# TGGT1_279380 – Uncharacterized protein in Toxoplasma gondii

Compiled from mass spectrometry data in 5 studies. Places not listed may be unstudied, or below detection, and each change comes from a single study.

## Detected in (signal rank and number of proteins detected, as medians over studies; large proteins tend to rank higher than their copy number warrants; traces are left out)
  tachyzoites | #460 of 4400 (3 studies, 360 to 910)
  cultured cells | #380 of 2600 (1 study)

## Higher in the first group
  cultured human cells | Toxoplasma gondii infection vs uninfected | quantified only in infected (n=6)